# Proteins of non-lesional human skin from patients with actinic keratosis (rows 1–354 of 2835)

Patients were operated on for actinic keratosis, a sun-induced precancerous keratinocyte lesion that can progress to cutaneous squamous cell carcinoma. At the same time, normal-appearing skin was taken at least 5 cm from the lesion as a control. Its proteins were extracted in RIPA buffer and measured by label-free mass spectrometry.

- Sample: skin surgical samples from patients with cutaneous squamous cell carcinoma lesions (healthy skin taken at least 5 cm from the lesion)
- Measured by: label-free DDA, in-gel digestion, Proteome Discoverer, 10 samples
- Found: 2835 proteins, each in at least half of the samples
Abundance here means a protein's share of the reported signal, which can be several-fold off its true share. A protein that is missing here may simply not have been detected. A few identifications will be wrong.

rank	gene	description	abundance (%)	seen_in
1	ALB	Albumin	28	10/10
2	KRT1	Keratin, type II cytoskeletal 1	5.5	10/10
3	KRT10	Keratin, type I cytoskeletal 10	4.1	10/10
4	KRT5	Keratin, type II cytoskeletal 5	2.6	10/10
5	HBB	Hemoglobin subunit beta	1.7	10/10
6	VIM	Vimentin	1.5	10/10
7	COL6A3	Collagen alpha-3(VI) chain	1.1	10/10
8	H4C1	Histone H4	1	10/10
9	HBA1	Hemoglobin subunit alpha	0.93	10/10
10	KRT2	Keratin, type II cytoskeletal 2 epidermal	0.87	10/10
11	KRT14	Keratin, type I cytoskeletal 14	0.86	10/10
12	ANXA2	Annexin A2	0.83	10/10
13	FASN	Fatty acid synthase	0.76	10/10
14	RPS8	Small ribosomal subunit protein eS8	0.71	10/10
15	DNASE1L2	Deoxyribonuclease-1-like 2	0.67	10/10
16	QDPR	Dihydropteridine reductase	0.67	10/10
17	AHNAK	Neuroblast differentiation-associated protein AHNAK	0.66	10/10
18	TF	Serotransferrin	0.64	10/10
19	IGHG1	Immunoglobulin heavy constant gamma 1	0.63	10/10
20	GAPDH	Glyceraldehyde-3-phosphate dehydrogenase	0.63	10/10
21	APCS	Serum amyloid P-component	0.55	10/10
22	DSP	Desmoplakin	0.54	10/10
23	PRXL2A	Peroxiredoxin-like 2A	0.53	10/10
24	ENO1	Alpha-enolase	0.49	10/10
25	IGKC	Immunoglobulin kappa constant	0.43	10/10
26	LGALS7	Galectin-7	0.42	10/10
27	LUM	Lumican	0.41	10/10
28	PLEC	Plectin	0.39	10/10
29	COL6A1	Collagen alpha-1(VI) chain	0.38	10/10
30	DCN	Decorin	0.37	10/10
31	MYH9	Myosin-9	0.35	10/10
32	APOA1	Apolipoprotein A-I	0.3	10/10
33	LDHA	L-lactate dehydrogenase A chain	0.3	10/10
34	C3	Complement C3	0.29	10/10
35	HSPB1	Heat shock protein beta-1	0.29	10/10
36	PGK1	Phosphoglycerate kinase 1	0.26	10/10
37	HSPA1B	Heat shock 70 kDa protein 1B	0.25	10/10
38	COL6A2	Collagen alpha-2(VI) chain	0.24	10/10
39	ATP5F1B	ATP synthase F(1) complex subunit beta, mitochondrial	0.24	10/10
40	KRT17	Keratin, type I cytoskeletal 17	0.23	10/10
41	KRT79	Keratin, type II cytoskeletal 79	0.23	10/10
42	PPIA	Peptidyl-prolyl cis-trans isomerase A	0.22	10/10
43	MTHFD1	C-1-tetrahydrofolate synthase, cytoplasmic	0.22	10/10
44	MYH11	Myosin-11	0.22	10/10
45	TPSB2	Tryptase beta-2	0.22	10/10
46	TPI1	Triosephosphate isomerase	0.22	10/10
47	A2M	Alpha-2-macroglobulin	0.21	10/10
48	JUP	Junction plakoglobin	0.2	10/10
49	GGCT	Gamma-glutamylcyclotransferase	0.2	10/10
50	ATP5F1A	ATP synthase F(1) complex subunit alpha, mitochondrial	0.2	10/10
51	YWHAZ	14-3-3 protein zeta/delta	0.19	10/10
52	GSN	Gelsolin	0.19	10/10
53	ANXA5	Annexin A5	0.18	10/10
54	ALDOA	Fructose-bisphosphate aldolase A	0.18	10/10
55	PPIB	Peptidyl-prolyl cis-trans isomerase B	0.18	10/10
56	P4HB	Protein disulfide-isomerase	0.16	10/10
57	KRT16	Keratin, type I cytoskeletal 16	0.16	10/10
58	ANXA1	Annexin A1	0.16	10/10
59	PRELP	Prolargin	0.16	10/10
60	FLNB	Filamin-B	0.16	10/10
61	SFN	14-3-3 protein sigma	0.16	10/10
62	HSP90B1	Endoplasmin	0.15	10/10
63	IGHA1	Immunoglobulin heavy constant alpha 1	0.15	10/10
64	TKT	Transketolase	0.15	10/10
65	COL14A1	Collagen alpha-1(XIV) chain	0.15	10/10
66	PRDX1	Peroxiredoxin-1	0.15	10/10
67	NCL	Nucleolin	0.15	10/10
68	PKM	Pyruvate kinase PKM	0.15	10/10
69	IQGAP1	Ras GTPase-activating-like protein IQGAP1	0.15	10/10
70	HPX	Hemopexin	0.14	10/10
71	EEF1A1	Elongation factor 1-alpha	0.14	10/10
72	CPA3	Mast cell carboxypeptidase A	0.14	10/10
73	CLTC	Clathrin heavy chain	0.14	10/10
74	AHNAK2	Protein AHNAK2	0.14	10/10
75	ADH1B	All-trans-retinol dehydrogenase [NAD(+)] ADH1B	0.14	10/10
76	KRT7	Keratin, type II cytoskeletal 7	0.14	10/10
77	EEF2	Elongation factor 2	0.14	10/10
78	HSPA5	Endoplasmic reticulum chaperone BiP	0.13	10/10
79	APOB	Apolipoprotein B-100	0.13	10/10
80	HSP90AA1	Heat shock protein HSP 90-alpha	0.13	10/10
81	CTSD	Cathepsin D	0.13	10/10
82	KRT15	Keratin, type I cytoskeletal 15	0.13	10/10
83	DYNC1H1	Cytoplasmic dynein 1 heavy chain 1	0.13	10/10
84	MDH2	Malate dehydrogenase, mitochondrial	0.13	10/10
85	FGG	Fibrinogen gamma chain	0.13	10/10
86	PRDX6	Peroxiredoxin-6	0.12	10/10
87	ACTN4	Alpha-actinin-4	0.12	10/10
88	PRDX2	Peroxiredoxin-2	0.12	10/10
89	S100A8	Protein S100-A8	0.12	10/10
90	SERPINB5	Serpin B5	0.12	10/10
91	HSPA8	Heat shock cognate 71 kDa protein	0.12	10/10
92	VCL	Vinculin	0.12	10/10
93	TAGLN	Transgelin	0.12	10/10
94	FABP5	Fatty acid-binding protein 5	0.12	10/10
95	GSTP1	Glutathione S-transferase P	0.12	10/10
96	WDR1	WD repeat-containing protein 1	0.11	10/10
97	RPS27A	Ubiquitin-ribosomal protein eS31 fusion protein	0.11	10/10
98	VCP	Transitional endoplasmic reticulum ATPase	0.11	10/10
99	COL12A1	Collagen alpha-1(XII) chain	0.11	10/10
100	H3-3A	Histone H3.3	0.11	10/10
101	ATP1A1	Sodium/potassium-transporting ATPase subunit alpha-1	0.11	10/10
102	SPTBN1	Spectrin beta chain, non-erythrocytic 1	0.11	10/10
103	PFN1	Profilin-1	0.1	10/10
104	ACSL1	Long-chain-fatty-acid--CoA ligase 1	0.1	10/10
105	HSPG2	Basement membrane-specific heparan sulfate proteoglycan core protein	0.1	10/10
106	HSP90AB1	Heat shock protein HSP 90-beta	0.1	10/10
107	ALDH2	Aldehyde dehydrogenase, mitochondrial	0.097	10/10
108	TLN1	Talin-1	0.097	10/10
109	FGA	Fibrinogen alpha chain	0.096	10/10
110	HSPD1	60 kDa chaperonin	0.096	10/10
111	PEBP1	Phosphatidylethanolamine-binding protein 1	0.096	10/10
112	TUBA1C	Tubulin alpha chain	0.096	10/10
113	CTSG	Cathepsin G	0.094	10/10
114	FGB	Fibrinogen beta chain	0.091	10/10
115	TALDO1	Transaldolase	0.091	10/10
116	HP	Haptoglobin	0.091	10/10
117	KRT19	Keratin, type I cytoskeletal 19	0.091	10/10
118	UBA1	Ubiquitin-like modifier-activating enzyme 1	0.089	10/10
119	CFL1	Cofilin-1	0.087	10/10
120	KRT8	Keratin, type II cytoskeletal 8	0.086	10/10
121	POSTN	Periostin	0.086	10/10
122	ALDH9A1	4-trimethylaminobutyraldehyde dehydrogenase	0.086	10/10
123	YWHAE	14-3-3 protein epsilon	0.085	10/10
124	GPI	Glucose-6-phosphate isomerase	0.085	10/10
125	OGN	Mimecan	0.084	10/10
126	LGALS1	Galectin-1	0.083	10/10
127	RNH1	Ribonuclease inhibitor	0.082	10/10
128	LMNA	Prelamin-A/C	0.081	10/10
129	FLG	Filaggrin	0.081	10/10
130	CMA1	Chymase	0.081	10/10
131	F13A1	Coagulation factor XIII A chain	0.081	10/10
132	CAP1	Adenylyl cyclase-associated protein 1	0.08	10/10
133	DES	Desmin	0.079	10/10
134	NNMT	Nicotinamide N-methyltransferase	0.078	10/10
135	CASP14	Caspase-14	0.077	10/10
136	KRT77	Keratin, type II cytoskeletal 1b	0.077	10/10
137	FTL	Ferritin light chain	0.076	10/10
138	RPS3	Small ribosomal subunit protein uS3	0.074	10/10
139	IGLC2	Immunoglobulin lambda constant 2	0.073	10/10
140	PDCD6IP	Programmed cell death 6-interacting protein	0.072	10/10
141	CANX	Calnexin	0.071	10/10
142	CALR	Calreticulin	0.071	10/10
143	PGAM1	Phosphoglycerate mutase 1	0.07	10/10
144	LRP1	Prolow-density lipoprotein receptor-related protein 1	0.07	10/10
145	ATP5F1C	ATP synthase F(1) complex subunit gamma, mitochondrial	0.068	10/10
146	HSPA9	75 kDa glucose-regulated protein	0.068	10/10
147	LCP1	Plastin-2	0.068	10/10
148	PYGB	Glycogen phosphorylase, brain form	0.067	10/10
149	PHB2	Prohibitin-2	0.065	10/10
150	SERPINA3	Alpha-1-antichymotrypsin	0.065	10/10
151	ACO1	Cytoplasmic aconitate hydratase	0.064	10/10
152	GLUD1	Glutamate dehydrogenase 1, mitochondrial	0.063	10/10
153	CALML3	Calmodulin-like protein 3	0.063	10/10
154	PSMA1	Proteasome subunit alpha type-1	0.062	10/10
155	PKP1	Plakophilin-1	0.061	10/10
156	PDIA3	Protein disulfide-isomerase A3	0.06	10/10
157	COL1A1	Collagen alpha-1(I) chain	0.06	10/10
158	PGD	6-phosphogluconate dehydrogenase, decarboxylating	0.06	10/10
159	HADHA	Enoyl-CoA hydratase	0.06	10/10
160	PPL	Periplakin	0.06	10/10
161	RPL4	Large ribosomal subunit protein uL4	0.06	10/10
162	MPZ	Myelin peripheral protein	0.06	10/10
163	LGALS3	Galectin-3	0.059	10/10
164	COL1A2	Collagen alpha-2(I) chain	0.059	10/10
165	SFPQ	Splicing factor, proline- and glutamine-rich	0.059	10/10
166	RPL7	Large ribosomal subunit protein uL30	0.059	10/10
167	MSN	Moesin	0.058	10/10
168	TAGLN2	Transgelin-2	0.058	10/10
169	IDH2	Isocitrate dehydrogenase [NADP], mitochondrial	0.058	10/10
170	PRKDC	DNA-dependent protein kinase catalytic subunit	0.058	10/10
171	ACADVL	Very long-chain specific acyl-CoA dehydrogenase, mitochondrial	0.057	10/10
172	CYB5R3	NADH-cytochrome b5 reductase 3	0.057	10/10
173	BGN	Biglycan	0.055	10/10
174	CFH	Complement factor H	0.055	10/10
175	APOD	Apolipoprotein D	0.055	10/10
176	DPYSL2	Dihydropyrimidinase-related protein 2	0.054	10/10
177	DSG1	Desmoglein-1	0.054	10/10
178	ANXA6	Annexin A6	0.053	10/10
179	H2BC18	Histone H2B type 2-F	0.053	10/10
180	PLS3	Plastin-3	0.053	10/10
181	CA1	Carbonic anhydrase 1	0.053	10/10
182	GANAB	Neutral alpha-glucosidase AB	0.053	10/10
183	APMAP	Adipocyte plasma membrane-associated protein	0.053	10/10
184	MYL6	Myosin light polypeptide 6	0.052	10/10
185	RPS9	Small ribosomal subunit protein uS4	0.052	10/10
186	FTH1	Ferritin heavy chain	0.052	10/10
187	CAPN1	Calpain-1 catalytic subunit	0.052	10/10
188	CSTA	Cystatin-A	0.051	10/10
189	IDH1	Isocitrate dehydrogenase [NADP] cytoplasmic	0.051	10/10
190	PHB1	Prohibitin 1	0.051	10/10
191	HK1	Hexokinase-1	0.05	10/10
192	GDI2	Rab GDP dissociation inhibitor beta	0.05	10/10
193	AOC3	Amine oxidase [copper-containing] 3	0.05	10/10
194	CAT	Catalase	0.05	10/10
195	FADS2	Acyl-CoA 6-desaturase	0.05	10/10
196	RPS16	40S ribosomal protein S16	0.05	10/10
197	CLIC1	Chloride intracellular channel protein 1	0.049	10/10
198	RPSA	Small ribosomal subunit protein uS2	0.049	10/10
199	TPM3	Tropomyosin alpha-3 chain	0.049	10/10
200	PHGDH	D-3-phosphoglycerate dehydrogenase	0.049	10/10
201	LDHB	L-lactate dehydrogenase	0.049	10/10
202	SOD2	Superoxide dismutase [Mn], mitochondrial	0.048	10/10
203	PRDX5	Peroxiredoxin-5, mitochondrial	0.048	10/10
204	RPL6	Large ribosomal subunit protein eL6	0.048	10/10
205	S100A9	Protein S100-A9	0.048	10/10
206	XRCC6	X-ray repair cross-complementing protein 6	0.048	10/10
207	ACO2	Aconitate hydratase, mitochondrial	0.048	10/10
208	HMGCS1	Hydroxymethylglutaryl-CoA synthase, cytoplasmic	0.048	10/10
209	GC	Gc-globulin	0.047	10/10
210	SELENBP1	Methanethiol oxidase	0.047	10/10
211	FDPS	Farnesyl pyrophosphate synthase	0.046	10/10
212	APOE	Apolipoprotein E	0.046	10/10
213	AP2M1	AP-2 complex subunit mu	0.046	10/10
214	CSTB	Cystatin-B	0.046	10/10
215	TRIM29	Tripartite motif-containing protein 29	0.046	10/10
216	HNRNPA2B1	Heterogeneous nuclear ribonucleoproteins A2/B1	0.046	10/10
217	TXN	Thioredoxin	0.045	10/10
218	STIP1	Stress-induced-phosphoprotein 1	0.045	10/10
219	ACOT1	Acyl-coenzyme A thioesterase 1	0.045	10/10
220	HEBP2	Heme-binding protein 2	0.045	10/10
221	XRCC5	X-ray repair cross-complementing protein 5	0.045	10/10
222	ANXA4	Annexin A4	0.045	10/10
223	HADHB	Trifunctional enzyme subunit beta, mitochondrial	0.045	10/10
224	VDAC1	Non-selective voltage-gated ion channel VDAC1	0.044	10/10
225	FN1	Fibronectin	0.044	10/10
226	TUBB	Tubulin beta chain	0.044	10/10
227	CLU	Clusterin	0.044	10/10
228	AZGP1	Zinc-alpha-2-glycoprotein	0.044	10/10
229	NPEPPS	Aminopeptidase	0.044	10/10
230	ARHGDIA	Rho GDP-dissociation inhibitor 1	0.043	10/10
231	YWHAB	14-3-3 protein beta/alpha	0.043	10/10
232	SBSN	Suprabasin	0.043	10/10
233	EEF1G	Elongation factor 1-gamma	0.043	10/10
234	HNRNPU	Heterogeneous nuclear ribonucleoprotein U	0.042	10/10
235	RPS13	Small ribosomal subunit protein uS15	0.042	10/10
236	SERPINC1	Antithrombin-III	0.042	10/10
237	VDAC2	Outer mitochondrial membrane protein porin 2	0.042	10/10
238	ACLY	ATP-citrate synthase	0.042	10/10
239	CCT3	T-complex protein 1 subunit gamma	0.042	10/10
240	RAN	GTP-binding nuclear protein Ran	0.042	10/10
241	RPLP0	Large ribosomal subunit protein uL10	0.042	10/10
242	TYMP	Thymidine phosphorylase	0.041	10/10
243	ORM1	Alpha-1-acid glycoprotein 1	0.041	10/10
244	TUFM	Elongation factor Tu, mitochondrial	0.041	10/10
245	AHCY	Adenosylhomocysteinase	0.041	10/10
246	SERPINB3	Serpin B3	0.04	10/10
247	RPS25	Small ribosomal subunit protein eS25	0.04	10/10
248	MYO1C	Unconventional myosin-Ic	0.04	10/10
249	SLC25A3	Solute carrier family 25 member 3	0.039	10/10
250	EPHX1	Epoxide hydrolase 1	0.039	10/10
251	PSME1	Proteasome activator complex subunit 1	0.039	10/10
252	ALDH7A1	Alpha-aminoadipic semialdehyde dehydrogenase	0.039	10/10
253	ARPC4	Actin-related protein 2/3 complex subunit 4	0.039	10/10
254	LAP3	Cytosol aminopeptidase	0.039	10/10
255	G6PD	Glucose-6-phosphate 1-dehydrogenase	0.039	10/10
256	RACK1	Small ribosomal subunit protein RACK1	0.039	10/10
257	IGHM	Immunoglobulin heavy constant mu	0.038	10/10
258	LAMB2	Laminin subunit beta-2	0.038	10/10
259	NUMA1	Nuclear mitotic apparatus protein 1	0.038	10/10
260	CALM3	Calmodulin-3	0.038	10/10
261	ANPEP	Aminopeptidase N	0.038	10/10
262	EZR	Ezrin	0.037	10/10
263	SLC25A5	ADP/ATP translocase 2	0.037	10/10
264	FSCN1	Fascin	0.037	10/10
265	TPM4	Tropomyosin alpha-4 chain	0.037	10/10
266	ALDH1A1	Aldehyde dehydrogenase 1A1	0.037	10/10
267	RPS11	Small ribosomal subunit protein uS17	0.037	10/10
268	EHD2	EH domain-containing protein 2	0.037	10/10
269	GOT2	Aspartate aminotransferase, mitochondrial	0.037	10/10
270	YWHAQ	14-3-3 protein theta	0.036	10/10
271	SOD1	Superoxide dismutase [Cu-Zn]	0.036	10/10
272	KRT6A	Keratin, type II cytoskeletal 6A	0.036	10/10
273	VPS35	Vacuolar protein sorting-associated protein 35	0.036	10/10
274	AKR1A1	Aldo-keto reductase family 1 member A1	0.036	10/10
275	RPL10A	Large ribosomal subunit protein uL1	0.035	10/10
276	EPPK1	Epiplakin	0.035	10/10
277	RPS18	Small ribosomal subunit protein uS13	0.035	10/10
278	HBD	Hemoglobin subunit delta	0.035	10/10
279	RPS2	Small ribosomal subunit protein uS5	0.035	10/10
280	CAPG	Macrophage-capping protein	0.035	10/10
281	HNRNPC	Heterogeneous nuclear ribonucleoproteins C1/C2	0.035	10/10
282	RPN1	Dolichyl-diphosphooligosaccharide--protein glycosyltransferase subunit 1	0.035	10/10
283	ADH5	Alcohol dehydrogenase class-3	0.034	10/10
284	VAT1	Synaptic vesicle membrane protein VAT-1 homolog	0.034	10/10
285	CCT8	T-complex protein 1 subunit theta	0.034	10/10
286	IMMT	MICOS complex subunit MIC60	0.034	10/10
287	TUBA4A	Tubulin alpha-4A chain	0.033	10/10
288	CBR1	Carbonyl reductase [NADPH] 1	0.033	10/10
289	CKAP4	Cytoskeleton-associated protein 4	0.033	10/10
290	EIF4A1	Eukaryotic initiation factor 4A-I	0.033	10/10
291	DHX9	ATP-dependent RNA helicase A	0.033	10/10
292	SH3BGRL	Adapter SH3BGRL	0.033	10/10
293	RAB11B	Ras-related protein Rab-11B	0.033	10/10
294	TGFBI	Transforming growth factor-beta-induced protein ig-h3	0.032	10/10
295	VTN	Vitronectin	0.032	10/10
296	PGM1	Phosphoglucomutase-1	0.032	10/10
297	ATP5PO	ATP synthase peripheral stalk subunit OSCP, mitochondrial	0.032	10/10
298	LRPPRC	Leucine-rich PPR motif-containing protein, mitochondrial	0.032	10/10
299	SOD3	Extracellular superoxide dismutase [Cu-Zn]	0.032	10/10
300	CNDP2	Cytosolic non-specific dipeptidase	0.032	10/10
301	MDH1	Malate dehydrogenase	0.032	10/10
302	HNRNPA1	Helix-destabilizing protein	0.031	10/10
303	ACAA2	3-ketoacyl-CoA thiolase, mitochondrial	0.031	10/10
304	SERPINA1	Alpha-1-antitrypsin	0.031	9/10
305	RPL8	Large ribosomal subunit protein uL2	0.031	10/10
306	ARPC2	Actin-related protein 2/3 complex subunit 2	0.031	10/10
307	CRABP2	Cellular retinoic acid-binding protein 2	0.031	10/10
308	IGHG2	Immunoglobulin heavy constant gamma 2	0.031	10/10
309	EVPL	Envoplakin	0.031	10/10
310	CAND1	Cullin-associated NEDD8-dissociated protein 1	0.03	10/10
311	AP3B1	AP-3 complex subunit beta-1	0.03	10/10
312	DDB1	DNA damage-binding protein 1	0.03	10/10
313	RPS4X	Small ribosomal subunit protein eS4, X isoform	0.03	10/10
314	LMNB2	Lamin-B2	0.03	10/10
315	C9	Complement component C9	0.03	10/10
316	YWHAH	14-3-3 protein eta	0.03	10/10
317	EIF5A	Eukaryotic translation initiation factor 5A	0.029	10/10
318	CCT6A	T-complex protein 1 subunit zeta	0.029	10/10
319	LYZ	Lysozyme C	0.029	10/10
320	ALOX15B	Polyunsaturated fatty acid lipoxygenase ALOX15B	0.029	10/10
321	PARK7	Parkinson disease protein 7	0.029	10/10
322	CKB	Creatine kinase B-type	0.029	10/10
323	DECR1	2,4-dienoyl-CoA reductase [(3E)-enoyl-CoA-producing], mitochondrial	0.029	10/10
324	RPL13	Large ribosomal subunit protein eL13	0.029	10/10
325	UQCRC2	Cytochrome b-c1 complex subunit 2, mitochondrial	0.029	10/10
326	A2ML1	Alpha-2-macroglobulin-like protein 1	0.029	10/10
327	ITGAM	Integrin alpha-M	0.028	10/10
328	SWAP70	Switch-associated protein 70	0.028	10/10
329	ACTR3	Actin-related protein 3	0.028	10/10
330	UGP2	UTP--glucose-1-phosphate uridylyltransferase	0.028	10/10
331	PDIA4	Protein disulfide-isomerase A4	0.028	10/10
332	MIF	Macrophage migration inhibitory factor	0.028	10/10
333	LMNB1	Lamin-B1	0.028	10/10
334	UQCRC1	Cytochrome b-c1 complex subunit 1, mitochondrial	0.028	10/10
335	RPL7A	Large ribosomal subunit protein eL8	0.028	10/10
336	ACADM	Medium-chain specific acyl-CoA dehydrogenase, mitochondrial	0.027	10/10
337	MYOF	Myoferlin	0.027	10/10
338	RPL3	Large ribosomal subunit protein uL3	0.027	10/10
339	APOA4	Apolipoprotein A-IV	0.027	10/10
340	PA2G4	Proliferation-associated protein 2G4	0.027	10/10
341	NDUFS1	NADH-ubiquinone oxidoreductase 75 kDa subunit, mitochondrial	0.027	10/10
342	S100A10	Protein S100-A10	0.027	10/10
343	IGLL5	Immunoglobulin lambda-like polypeptide 5	0.027	10/10
344	ESYT1	Extended synaptotagmin-1	0.027	10/10
345	ATP5PD	ATP synthase peripheral stalk subunit d, mitochondrial	0.026	10/10
346	NPM1	Nucleophosmin	0.026	10/10
347	RPL18	60S ribosomal protein L18	0.026	10/10
348	RPL5	60S ribosomal protein L5	0.026	10/10
349	MVP	Major vault protein	0.026	10/10
350	CYB5A	Cytochrome b5	0.026	10/10
351	SMARCD2	SWI/SNF-related matrix-associated actin-dependent regulator of chromatin subfamily D member 2	0.026	10/10
352	DSC3	Desmocollin-3	0.026	10/10
353	COPA	Coatomer subunit alpha	0.026	10/10
354	ALDH3A2	Aldehyde dehydrogenase family 3 member A2	0.026	10/10

Albumin from blood leads the list, followed by the epidermal keratins 1, 10 and 5; hemoglobin, keratins 2 and 14, the cornification nuclease DNASE1L2 and galectin-7 also rank high. Dermal collagen VI, lumican and decorin, mast cell tryptase and smooth muscle myosin-11 reflect the dermis and the cell types it contains.